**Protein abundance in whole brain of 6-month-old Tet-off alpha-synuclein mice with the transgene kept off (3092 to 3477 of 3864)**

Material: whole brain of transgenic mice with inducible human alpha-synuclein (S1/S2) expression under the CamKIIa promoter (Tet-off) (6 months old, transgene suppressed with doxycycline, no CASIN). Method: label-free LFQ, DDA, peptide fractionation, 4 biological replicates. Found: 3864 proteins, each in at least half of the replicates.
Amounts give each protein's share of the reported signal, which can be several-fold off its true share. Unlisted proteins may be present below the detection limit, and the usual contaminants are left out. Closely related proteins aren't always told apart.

Rank,Gene,Name,Share (ppm),Seen in
3092,Wwox,WW domain-containing oxidoreductase,12,3/4
3093,Ganc,Neutral alpha-glucosidase C,12,4/4
3094,Tab3,TGF-beta-activated kinase 1 and MAP3K7-binding protein 3,12,4/4
3095,Anxa1,Annexin A1,12,4/4
3096,Sumo1,Small ubiquitin-related modifier 1,12,3/4
3097,Gatad2b,Transcriptional repressor p66-beta,12,4/4
3098,Ovca2,Esterase OVCA2,12,3/4
3099,Mical1,[F-actin]-monooxygenase MICAL1,12,4/4
3100,Dop1a,Protein DOP1A,12,4/4
3101,Phkg1,"Phosphorylase b kinase gamma catalytic chain, skeletal muscle/heart isoform",12,4/4
3102,Ppcdc,Phosphopantothenoylcysteine decarboxylase,12,4/4
3103,Rhoc,Rho-related GTP-binding protein RhoC,12,4/4
3104,Ddx46,Probable ATP-dependent RNA helicase DDX46,12,4/4
3105,Tomm70,Mitochondrial import receptor subunit TOM70,12,3/4
3106,Cic,Protein capicua homolog,12,4/4
3107,Prkg1,cGMP-dependent protein kinase 1,12,4/4
3108,Supt16h,FACT complex subunit SPT16,11,3/4
3109,Becn1,Beclin-1,11,4/4
3110,Borcs5,BLOC-1-related complex subunit 5,11,4/4
3111,Suox,"Sulfite oxidase, mitochondrial",11,4/4
3112,Mepce,7SK snRNA methylphosphate capping enzyme,11,4/4
3113,Sorbs1,Sorbin and SH3 domain-containing protein 1,11,4/4
3114,Tex2,Testis-expressed protein 2,11,4/4
3115,Matk,Megakaryocyte-associated tyrosine-protein kinase,11,4/4
3116,Nyap2,Neuronal tyrosine-phosphorylated phosphoinositide-3-kinase adapter 2,11,4/4
3117,Snu13,NHP2-like protein 1,11,4/4
3118,Tsc22d3,TSC22 domain family protein 3,11,2/4
3119,Epha4,Ephrin type-A receptor 4,11,2/4
3120,Ppp1r14c,Protein phosphatase 1 regulatory subunit 14C,11,3/4
3121,Ndufaf7,"Protein arginine methyltransferase NDUFAF7, mitochondrial",11,4/4
3122,Cbx5,Chromobox protein homolog 5,11,4/4
3123,Dlgap3,Disks large-associated protein 3,11,4/4
3124,Agtpbp1,Cytosolic carboxypeptidase 1,11,4/4
3125,Krit1,Krev interaction trapped protein 1,11,3/4
3126,Cul9,Cullin-9,11,4/4
3127,Fnbp1l,Formin-binding protein 1-like,11,4/4
3128,Prkab2,5'-AMP-activated protein kinase subunit beta-2,11,4/4
3129,Prkag1,5'-AMP-activated protein kinase subunit gamma-1,11,3/4
3130,Rap2a,Ras-related protein Rap-2a,11,4/4
3131,Ngly1,Peptide-N(4)-(N-acetyl-beta-glucosaminyl)asparagine amidase,11,4/4
3132,Ndufv2,"NADH dehydrogenase [ubiquinone] flavoprotein 2, mitochondrial",11,4/4
3133,Ttc39b,Tetratricopeptide repeat protein 39B,11,4/4
3134,Cdc26,Anaphase-promoting complex subunit CDC26,11,4/4
3135,Hnrnpdl,Heterogeneous nuclear ribonucleoprotein D-like,11,4/4
3136,Ccdc43,Coiled-coil domain-containing protein 43,11,4/4
3137,Npl,N-acetylneuraminate lyase,11,4/4
3138,Ark2n,Protein ARK2N,11,4/4
3139,Arhgef10l,Rho guanine nucleotide exchange factor 10-like protein,11,4/4
3140,Rpa1,Replication protein A 70 kDa DNA-binding subunit,11,4/4
3141,Ift56,Intraflagellar transport protein 56,11,3/4
3142,Pds5b,Sister chromatid cohesion protein PDS5 homolog B,11,4/4
3143,Coq6,"Ubiquinone biosynthesis monooxygenase COQ6, mitochondrial",11,2/4
3144,Cpsf7,Cleavage and polyadenylation specificity factor subunit 7,11,4/4
3145,Polr2a,DNA-directed RNA polymerase II subunit RPB1,11,3/4
3146,Ttc3,E3 ubiquitin-protein ligase TTC3,11,4/4
3147,Rabif,Guanine nucleotide exchange factor MSS4,11,2/4
3148,Ranbp6,Ran-binding protein 6,11,4/4
3149,Vasp,Vasodilator-stimulated phosphoprotein,11,4/4
3150,Eml4,Echinoderm microtubule-associated protein-like 4,11,4/4
3151,Camk2n1,Calcium/calmodulin-dependent protein kinase II inhibitor 1,11,3/4
3152,Pank1,Pantothenate kinase 1,11,3/4
3153,Rem2,GTP-binding protein REM 2,11,4/4
3154,Fez1,Fasciculation and elongation protein zeta-1,11,4/4
3155,Dynlt1,Dynein light chain Tctex-type 1,11,3/4
3156,Emc8,ER membrane protein complex subunit 8,11,3/4
3157,Spag1,Sperm-associated antigen 1,11,4/4
3158,Pex5,Peroxisomal targeting signal 1 receptor,11,4/4
3159,Gcc2,GRIP and coiled-coil domain-containing protein 2,11,4/4
3160,Naa30,N-alpha-acetyltransferase 30,11,4/4
3161,Gca,Grancalcin,11,4/4
3162,Fam120b,Constitutive coactivator of peroxisome proliferator-activated receptor gamma,11,4/4
3163,Dffa,DNA fragmentation factor subunit alpha,11,4/4
3164,Ctc1,CST complex subunit CTC1,11,4/4
3165,Tbc1d7,TBC1 domain family member 7,11,4/4
3166,Ptprn2,Receptor-type tyrosine-protein phosphatase N2,11,4/4
3167,Ctnna2,Catenin alpha-2,11,4/4
3168,Calcoco1,Calcium-binding and coiled-coil domain-containing protein 1,11,4/4
3169,Htatsf1,17S U2 SnRNP complex component HTATSF1,11,3/4
3170,Amt,"Aminomethyltransferase, mitochondrial",11,4/4
3171,Srsf7,Serine/arginine-rich splicing factor 7,11,2/4
3172,Q5EBG8,Uncharacterized protein C1orf50 homolog,11,4/4
3173,Zfand2b,AN1-type zinc finger protein 2B,11,4/4
3174,Tmod1,Tropomodulin-1,11,4/4
3175,Lgmn,Legumain,11,2/4
3176,Snrnp200,U5 small nuclear ribonucleoprotein 200 kDa helicase,11,4/4
3177,Ccny,Cyclin-Y,11,2/4
3178,Nenf,Neudesin,10,4/4
3179,Cd2ap,CD2-associated protein,10,4/4
3180,Gan,Gigaxonin,10,3/4
3181,Mtr,Methionine synthase,10,4/4
3182,Mars2,"Methionine--tRNA ligase, mitochondrial",10,4/4
3183,Sdhaf2,"Succinate dehydrogenase assembly factor 2, mitochondrial",10,4/4
3184,Lrrfip1,Leucine-rich repeat flightless-interacting protein 1,10,4/4
3185,Mrps30,Large ribosomal subunit protein mL65,10,4/4
3186,Rbm25,RNA-binding protein 25,10,3/4
3187,Ssbp1,"Single-stranded DNA-binding protein, mitochondrial",10,3/4
3188,Foxk1,Forkhead box protein K1,10,3/4
3189,Clvs2,Clavesin-2,10,4/4
3190,Gfm2,"Ribosome-releasing factor 2, mitochondrial",10,3/4
3191,Cx3cl1,Fractalkine,10,4/4
3192,Pzp,Pregnancy zone protein,10,4/4
3193,Itpr3,"Inositol 1,4,5-trisphosphate-gated calcium channel ITPR3",10,2/4
3194,Pcbd2,Pterin-4-alpha-carbinolamine dehydratase 2,10,4/4
3195,Ccdc91,Coiled-coil domain-containing protein 91,10,4/4
3196,Bsdc1,BSD domain-containing protein 1,10,4/4
3197,Iws1,Protein IWS1 homolog,10,2/4
3198,Strip2,Striatin-interacting proteins 2,10,4/4
3199,Cpne3,Copine-3,10,2/4
3200,Pgpep1,Pyroglutamyl-peptidase 1,10,2/4
3201,Supv3l1,"ATP-dependent RNA helicase SUPV3L1, mitochondrial",10,4/4
3202,Dnajc3,DnaJ homolog subfamily C member 3,10,2/4
3203,Tbk1,Serine/threonine-protein kinase TBK1,10,4/4
3204,Rpl37a,Large ribosomal subunit protein eL43,10,4/4
3205,Ifit3,Interferon-induced protein with tetratricopeptide repeats 3,10,4/4
3206,Snx9,Sorting nexin-9,10,3/4
3207,Hpx,Hemopexin,10,4/4
3208,Ccdc136,Coiled-coil domain-containing protein 136,10,4/4
3209,Rhog,Rho-related GTP-binding protein RhoG,10,3/4
3210,Itsn2,Intersectin-2,10,2/4
3211,Unc13a,Protein unc-13 homolog A,10,4/4
3212,Clpx,"ATP-dependent clpX-like chaperone, mitochondrial",10,3/4
3213,Spon1,Spondin-1,10,4/4
3214,Serpina1e,Alpha-1-antitrypsin 1-5,10,2/4
3215,Sult1d1,Sulfotransferase 1 family member D1,10,2/4
3216,Rufy2,RUN and FYVE domain-containing protein 2,10,4/4
3217,Tom1l1,TOM1-like protein 1,10,4/4
3218,Trip12,E3 ubiquitin-protein ligase TRIP12,9.9,4/4
3219,Gnpnat1,Glucosamine 6-phosphate N-acetyltransferase,9.8,3/4
3220,Fbxo42,F-box only protein 42,9.8,4/4
3221,Ahsg,Alpha-2-HS-glycoprotein,9.8,4/4
3222,Cenpe,Centromere-associated protein E,9.8,2/4
3223,Cplx3,Complexin-3,9.8,3/4
3224,Map3k4,Mitogen-activated protein kinase kinase kinase 4,9.8,4/4
3225,Hdhd5,Haloacid dehalogenase-like hydrolase domain-containing 5,9.8,3/4
3226,Ero1a,ERO1-like protein alpha,9.8,4/4
3227,Lrrc58,Leucine-rich repeat-containing protein 58,9.8,3/4
3228,Lims1,LIM and senescent cell antigen-like-containing domain protein 1,9.8,4/4
3229,Mob2,MOB kinase activator 2,9.8,4/4
3230,Dhps,Deoxyhypusine synthase,9.7,4/4
3231,Sbf2,Myotubularin-related protein 13,9.7,4/4
3232,Glt1d1,Glycosyltransferase 1 domain-containing protein 1,9.7,2/4
3233,Tmed8,Protein TMED8,9.7,3/4
3234,Rars2,"Probable arginine--tRNA ligase, mitochondrial",9.7,3/4
3235,Nrxn1,Neurexin-1,9.7,4/4
3236,Clasp1,CLIP-associating protein 1,9.7,4/4
3237,Erc1,ELKS/Rab6-interacting/CAST family member 1,9.7,4/4
3238,Spock2,Testican-2,9.7,4/4
3239,Mon1b,Vacuolar fusion protein MON1 homolog B,9.7,4/4
3240,Kctd16,BTB/POZ domain-containing protein KCTD16,9.7,4/4
3241,Rnf25,E3 ubiquitin-protein ligase RNF25,9.7,4/4
3242,Il18,Interleukin-18,9.7,3/4
3243,Cyth3,Cytohesin-3,9.7,4/4
3244,Chchd4,Mitochondrial intermembrane space import and assembly protein 40,9.7,3/4
3245,Hikeshi,Protein Hikeshi,9.6,2/4
3246,Esyt1,Extended synaptotagmin-1,9.6,3/4
3247,Bcl2l2,Bcl-2-like protein 2,9.6,3/4
3248,Vps37b,Vacuolar protein sorting-associated protein 37B,9.6,4/4
3249,M6pr,Cation-dependent mannose-6-phosphate receptor,9.6,2/4
3250,Mapda,N6-Methyl-AMP deaminase,9.6,4/4
3251,Dhx29,ATP-dependent RNA helicase DHX29,9.6,4/4
3252,Ptp4a2,Protein tyrosine phosphatase type IVA 2,9.6,4/4
3253,Ciao3,Cytosolic iron-sulfur assembly component 3,9.6,4/4
3254,Cbx1,Chromobox protein homolog 1,9.6,4/4
3255,Hdac5,Histone deacetylase 5,9.5,4/4
3256,Capn7,Calpain-7,9.5,4/4
3257,Cdk5r2,Cyclin-dependent kinase 5 activator 2,9.5,3/4
3258,Stxbp3,Syntaxin-binding protein 3,9.5,4/4
3259,Sf3b5,Splicing factor 3B subunit 5,9.5,4/4
3260,Tacc1,Transforming acidic coiled-coil-containing protein 1,9.5,4/4
3261,Slc8a2,Sodium/calcium exchanger 2,9.5,4/4
3262,Stam2,Signal transducing adapter molecule 2,9.5,4/4
3263,Golga4,Golgin subfamily A member 4,9.5,4/4
3264,Snx18,Sorting nexin-18,9.4,3/4
3265,Bckdk,Branched-chain alpha-ketoacid dehydrogenase kinase,9.4,4/4
3266,Pitpnm3,Membrane-associated phosphatidylinositol transfer protein 3,9.4,4/4
3267,Tax1bp1,Tax1-binding protein 1 homolog,9.4,4/4
3268,Cntn2,Contactin-2,9.4,3/4
3269,Nudt16l1,Tudor-interacting repair regulator protein,9.4,2/4
3270,Znfx1,NFX1-type zinc finger-containing protein 1,9.4,4/4
3271,Mtus2,Microtubule-associated tumor suppressor candidate 2 homolog,9.4,4/4
3272,Ly6h,Lymphocyte antigen 6H,9.4,4/4
3273,Celf1,CUGBP Elav-like family member 1,9.3,4/4
3274,Lpp,Lipoma-preferred partner homolog,9.3,4/4
3275,Tp53bp1,TP53-binding protein 1,9.3,4/4
3276,Mtmr6,"Phosphatidylinositol-3,5-bisphosphate 3-phosphatase MTMR6",9.3,4/4
3277,Commd10,COMM domain-containing protein 10,9.3,3/4
3278,Lrrc57,Leucine-rich repeat-containing protein 57,9.2,4/4
3279,Hnrnpl,Heterogeneous nuclear ribonucleoprotein L,9.2,3/4
3280,Ppp2r1b,Serine/threonine-protein phosphatase 2A 65 kDa regulatory subunit A beta isoform,9.2,4/4
3281,Asphd1,Aspartate beta-hydroxylase domain-containing protein 1,9.2,3/4
3282,Samd14,Sterile alpha motif domain-containing protein 14,9.2,4/4
3283,Cenpl,Centromere protein L,9.2,2/4
3284,Osbpl10,Oxysterol-binding protein-related protein 10,9.1,4/4
3285,Mpped2,Metallophosphoesterase MPPED2,9.1,4/4
3286,Q6PIU9,Uncharacterized protein FLJ45252 homolog,9.1,4/4
3287,Sh3bp5l,SH3 domain-binding protein 5-like,9.1,4/4
3288,Ctu1,Cytoplasmic tRNA 2-thiolation protein 1,9.1,4/4
3289,Pakap,PALM2-AKAP2 fusion protein,9.1,3/4
3290,Polr2m,DNA-directed RNA polymerase II subunit GRINL1A,9.1,3/4
3291,Zpr1,Zinc finger protein ZPR1,9.1,4/4
3292,Nudt4,Diphosphoinositol polyphosphate phosphohydrolase 2,9.1,3/4
3293,Wdr20,WD repeat-containing protein 20,9.1,3/4
3294,Bod1,Biorientation of chromosomes in cell division protein 1,9.1,3/4
3295,Q8VE95,UPF0598 protein C8orf82 homolog,9.1,3/4
3296,Cog8,Conserved oligomeric Golgi complex subunit 8,9,4/4
3297,Elavl2,ELAV-like protein 2,9,4/4
3298,Rdh11,Retinol dehydrogenase 11,9,4/4
3299,Arl2bp,ADP-ribosylation factor-like protein 2-binding protein,9,3/4
3300,Plekha2,Pleckstrin homology domain-containing family A member 2,9,4/4
3301,Fbxo6,F-box only protein 6,9,4/4
3302,Mapk8,Mitogen-activated protein kinase 8,9,4/4
3303,Phf5a,PHD finger-like domain-containing protein 5A,8.9,4/4
3304,Tceal1,Transcription elongation factor A protein-like 1,8.9,3/4
3305,Msh2,DNA mismatch repair protein Msh2,8.9,4/4
3306,Ctbp2,C-terminal-binding protein 2,8.9,4/4
3307,Sergef,Secretion-regulating guanine nucleotide exchange factor,8.9,4/4
3308,Rab24,Ras-related protein Rab-24,8.9,4/4
3309,Plekhb1,Pleckstrin homology domain-containing family B member 1,8.9,4/4
3310,Tp53rkb,EKC/KEOPS complex subunit Tp53rkb,8.9,4/4
3311,Cdc27,Cell division cycle protein 27 homolog,8.9,3/4
3312,Vim,Vimentin,8.9,4/4
3313,Endog,"Endonuclease G, mitochondrial",8.8,3/4
3314,Pacsin3,Protein kinase C and casein kinase II substrate protein 3,8.8,3/4
3315,Bag1,BAG family molecular chaperone regulator 1,8.8,3/4
3316,Nubpl,Iron-sulfur cluster transfer protein NUBPL,8.8,3/4
3317,Cisd2,CDGSH iron-sulfur domain-containing protein 2,8.8,3/4
3318,Kng1,Kininogen-1,8.8,2/4
3319,Xrcc5,X-ray repair cross-complementing protein 5,8.8,4/4
3320,Noct,Nocturnin,8.8,4/4
3321,Smug1,Single-strand selective monofunctional uracil DNA glycosylase,8.7,4/4
3322,Smarcal1,SWI/SNF-related matrix-associated actin-dependent regulator of chromatin subfamily A-like protein 1,8.7,4/4
3323,Bud31,Protein BUD31 homolog,8.7,4/4
3324,Dis3,Exosome complex exonuclease RRP44,8.7,3/4
3325,Lgi3,Leucine-rich repeat LGI family member 3,8.7,4/4
3326,Trmt61a,tRNA (adenine(58)-N(1))-methyltransferase catalytic subunit TRMT61A,8.7,4/4
3327,Garem1,GRB2-associated and regulator of MAPK protein,8.7,4/4
3328,Cog7,Conserved oligomeric Golgi complex subunit 7,8.6,4/4
3329,Focad,Focadhesin,8.6,4/4
3330,Inpp4b,"Type II inositol 3,4-bisphosphate 4-phosphatase",8.6,2/4
3331,Snx16,Sorting nexin-16,8.6,3/4
3332,Rabl2,Rab-like protein 2A,8.6,4/4
3333,Zzef1,Zinc finger ZZ-type and EF-hand domain-containing protein 1,8.5,3/4
3334,Prmt8,Protein arginine N-methyltransferase 8,8.5,4/4
3335,Dennd6a,Protein DENND6A,8.5,4/4
3336,Acbd3,Golgi resident protein GCP60,8.5,3/4
3337,Saal1,Protein SAAL1,8.5,4/4
3338,Pcbp4,Poly(rC)-binding protein 4,8.5,4/4
3339,Smarca4,SWI/SNF-related matrix-associated actin-dependent regulator of chromatin subfamily A member 4,8.5,4/4
3340,Pgk2,Phosphoglycerate kinase 2,8.5,4/4
3341,Rbm14,RNA-binding protein 14,8.5,4/4
3342,Tyw5,tRNA wybutosine-synthesizing protein 5,8.5,3/4
3343,Kif1c,Kinesin-like protein KIF1C,8.4,3/4
3344,Dnajb11,DnaJ homolog subfamily B member 11,8.4,3/4
3345,Atxn3,Ataxin-3,8.4,3/4
3346,Tcaf1,TRPM8 channel-associated factor 1,8.4,4/4
3347,Irf2bp1,Interferon regulatory factor 2-binding protein 1,8.4,4/4
3348,Cdk9,Cyclin-dependent kinase 9,8.4,3/4
3349,Mras,Ras-related protein M-Ras,8.4,3/4
3350,Ppox,Protoporphyrinogen oxidase,8.4,3/4
3351,Elp6,Elongator complex protein 6,8.4,3/4
3352,Chid1,Chitinase domain-containing protein 1,8.4,3/4
3353,Tbc1d8b,TBC1 domain family member 8B,8.4,3/4
3354,Ubap1,Ubiquitin-associated protein 1,8.3,4/4
3355,Cdk19,Cyclin-dependent kinase 19,8.3,3/4
3356,Phactr3,Phosphatase and actin regulator 3,8.3,4/4
3357,Ppp4r2,Serine/threonine-protein phosphatase 4 regulatory subunit 2,8.3,4/4
3358,Aagab,Alpha- and gamma-adaptin-binding protein p34,8.3,4/4
3359,Ppp1r3f,Protein phosphatase 1 regulatory subunit 3F,8.3,3/4
3360,Faf2,FAS-associated factor 2,8.3,3/4
3361,Irf2bp2,Interferon regulatory factor 2-binding protein 2,8.3,4/4
3362,Tbc1d10a,TBC1 domain family member 10A,8.3,4/4
3363,Uqcrc1,"Cytochrome b-c1 complex subunit 1, mitochondrial",8.3,4/4
3364,Baiap3,BAI1-associated protein 3,8.3,4/4
3365,Syt17,Synaptotagmin-17,8.3,3/4
3366,Stambp,STAM-binding protein,8.3,3/4
3367,Heatr6,HEAT repeat-containing protein 6,8.2,4/4
3368,Nrxn3,Neurexin-3,8.2,4/4
3369,Ube2g1,Ubiquitin-conjugating enzyme E2 G1,8.2,4/4
3370,Lsm14b,Protein LSM14 homolog B,8.2,4/4
3371,Arhgef10,Rho guanine nucleotide exchange factor 10,8.2,4/4
3372,Slc7a14,Solute carrier family 7 member 14,8.2,4/4
3373,Qrsl1,"Glutamyl-tRNA(Gln) amidotransferase subunit A, mitochondrial",8.2,4/4
3374,Mrpl49,Large ribosomal subunit protein mL49,8.2,4/4
3375,Mapk14,Mitogen-activated protein kinase 14,8.2,4/4
3376,Efnb3,Ephrin-B3,8.2,4/4
3377,Hpf1,Histone PARylation factor 1,8.1,4/4
3378,Sbno1,Protein strawberry notch homolog 1,8.1,3/4
3379,Nr3c1,Glucocorticoid receptor,8.1,4/4
3380,Dnph1,5-hydroxymethyl-dUMP N-hydrolase,8.1,3/4
3381,Hdac1,Histone deacetylase 1,8.1,3/4
3382,Sars2,"Serine--tRNA ligase, mitochondrial",8.1,4/4
3383,Serpina1b,Alpha-1-antitrypsin 1-2,8.1,4/4
3384,Telo2,Telomere length regulation protein TEL2 homolog,8.1,4/4
3385,Tbc1d23,TBC1 domain family member 23,8.1,3/4
3386,Sdhb,"Succinate dehydrogenase [ubiquinone] iron-sulfur subunit, mitochondrial",8.1,2/4
3387,Csnk1e,Casein kinase I isoform epsilon,8.1,3/4
3388,Ago1,Protein argonaute-1,8.1,3/4
3389,Ythdf3,YTH domain-containing family protein 3,8.1,3/4
3390,Pdlim4,PDZ and LIM domain protein 4,8,2/4
3391,Atxn1,Ataxin-1,8,3/4
3392,Sez6l,Seizure 6-like protein,8,4/4
3393,Tpk1,Thiamine pyrophosphokinase 1,8,3/4
3394,Agt,Angiotensinogen,8,4/4
3395,Pnkp,Bifunctional polynucleotide phosphatase/kinase,8,3/4
3396,Plaat3,Phospholipase A and acyltransferase 3,8,3/4
3397,Srxn1,Sulfiredoxin-1,8,4/4
3398,Acsl3,Fatty acid CoA ligase Acsl3,8,3/4
3399,Yod1,Ubiquitin thioesterase OTU1,8,3/4
3400,Mmab,Corrinoid adenosyltransferase MMAB,7.9,4/4
3401,C2cd4c,C2 calcium-dependent domain-containing protein 4C,7.9,4/4
3402,Wdr5,WD repeat-containing protein 5,7.9,3/4
3403,Pabpn1,Polyadenylate-binding protein 2,7.9,3/4
3404,Frmd4a,FERM domain-containing protein 4A,7.9,4/4
3405,Zmiz1,Zinc finger MIZ domain-containing protein 1,7.8,4/4
3406,Usp25,Ubiquitin carboxyl-terminal hydrolase 25,7.8,3/4
3407,Akap9,A-kinase anchor protein 9,7.8,4/4
3408,Ints1,Integrator complex subunit 1,7.8,4/4
3409,Polr2e,"DNA-directed RNA polymerases I, II, and III subunit RPABC1",7.8,3/4
3410,Kctd21,BTB/POZ domain-containing protein KCTD21,7.8,2/4
3411,Ubr7,Putative E3 ubiquitin-protein ligase UBR7,7.8,3/4
3412,Sult1a1,Sulfotransferase 1A1,7.7,3/4
3413,Sash1,SAM and SH3 domain-containing protein 1,7.7,4/4
3414,Git2,ARF GTPase-activating protein GIT2,7.7,4/4
3415,Snx32,Sorting nexin-32,7.7,4/4
3416,Wipi1,WD repeat domain phosphoinositide-interacting protein 1,7.7,2/4
3417,Mta1,Metastasis-associated protein MTA1,7.7,4/4
3418,Rb1cc1,RB1-inducible coiled-coil protein 1,7.6,4/4
3419,Dcaf1,DDB1- and CUL4-associated factor 1,7.6,2/4
3420,Aven,Cell death regulator Aven,7.6,2/4
3421,Ift122,Intraflagellar transport protein 122 homolog,7.6,2/4
3422,Dnmt1,DNA (cytosine-5)-methyltransferase 1,7.6,3/4
3423,Qtrt1,Queuine tRNA-ribosyltransferase catalytic subunit 1,7.6,2/4
3424,Golt1b,Vesicle transport protein GOT1B,7.6,4/4
3425,Tfip11,Tuftelin-interacting protein 11,7.5,3/4
3426,Uvrag,UV radiation resistance-associated protein,7.5,4/4
3427,Mettl16,RNA N(6)-adenosine-methyltransferase METTL16,7.5,3/4
3428,Arrb2,Beta-arrestin-2,7.5,3/4
3429,Hebp2,Heme-binding protein 2,7.5,2/4
3430,Ipcef1,Interactor protein for cytohesin exchange factors 1,7.4,4/4
3431,Prpf39,Pre-mRNA-processing factor 39,7.4,2/4
3432,Xpo4,Exportin-4,7.4,4/4
3433,Eef1akmt2,EEF1A lysine methyltransferase 2,7.4,4/4
3434,Kdm1a,Lysine-specific histone demethylase 1A,7.4,4/4
3435,Bbs1,BBSome complex member BBS1,7.4,4/4
3436,Bbs7,BBSome complex member BBS7,7.4,2/4
3437,Rnf40,E3 ubiquitin-protein ligase BRE1B,7.4,4/4
3438,Cnot10,CCR4-NOT transcription complex subunit 10,7.3,3/4
3439,Hnrnpc,Heterogeneous nuclear ribonucleoproteins C1/C2,7.3,2/4
3440,Lpin2,Phosphatidate phosphatase LPIN2,7.3,4/4
3441,Eps8,Epidermal growth factor receptor kinase substrate 8,7.3,4/4
3442,Ccm2,Cerebral cavernous malformations protein 2 homolog,7.3,4/4
3443,Taok2,Serine/threonine-protein kinase TAO2,7.3,4/4
3444,Armc9,LisH domain-containing protein ARMC9,7.3,4/4
3445,Atrx,Transcriptional regulator ATRX,7.3,4/4
3446,Mettl1,tRNA (guanine-N(7)-)-methyltransferase,7.3,2/4
3447,Ccdc85c,Coiled-coil domain-containing protein 85C,7.3,4/4
3448,Prkag2,5'-AMP-activated protein kinase subunit gamma-2,7.3,3/4
3449,Bcl2l1,Bcl-2-like protein 1,7.2,4/4
3450,Mkln1,Muskelin,7.2,2/4
3451,Usp13,Ubiquitin carboxyl-terminal hydrolase 13,7.2,4/4
3452,Rab11fip2,Rab11 family-interacting protein 2,7.2,3/4
3453,Dnajb6,DnaJ homolog subfamily B member 6,7.1,3/4
3454,Cnpy3,Protein canopy homolog 3,7.1,4/4
3455,Tbc1d4,TBC1 domain family member 4,7.1,4/4
3456,Ppp1r37,Protein phosphatase 1 regulatory subunit 37,7.1,3/4
3457,Ireb2,Iron-responsive element-binding protein 2,7.1,4/4
3458,Pex7,Peroxisomal targeting signal 2 receptor,7.1,2/4
3459,Stx16,Syntaxin-16,7.1,2/4
3460,Klhdc2,Kelch domain-containing protein 2,7,3/4
3461,Ssh2,Protein phosphatase Slingshot homolog 2,7,3/4
3462,Rigi,Antiviral innate immune response receptor RIG-I,7,3/4
3463,Ppip5k2,Inositol hexakisphosphate and diphosphoinositol-pentakisphosphate kinase 2,7,4/4
3464,Fibp,Acidic fibroblast growth factor intracellular-binding protein,7,3/4
3465,Dnajc27,DnaJ homolog subfamily C member 27,7,3/4
3466,Plekha1,Pleckstrin homology domain-containing family A member 1,7,3/4
3467,Stk4,Serine/threonine-protein kinase 4,7,4/4
3468,Agbl4,Cytosolic carboxypeptidase 6,7,2/4
3469,Wdr81,WD repeat-containing protein 81,7,4/4
3470,Ablim2,Actin-binding LIM protein 2,6.9,3/4
3471,Gtf2f1,General transcription factor IIF subunit 1,6.9,4/4
3472,Actl6a,Actin-like protein 6A,6.9,3/4
3473,Plekho2,Pleckstrin homology domain-containing family O member 2,6.9,4/4
3474,Rufy1,RUN and FYVE domain-containing protein 1,6.9,4/4
3475,Apoa1,Apolipoprotein A-I,6.9,3/4
3476,Pdzd8,PDZ domain-containing protein 8,6.8,4/4
3477,Dnajc24,DnaJ homolog subfamily C member 24,6.8,4/4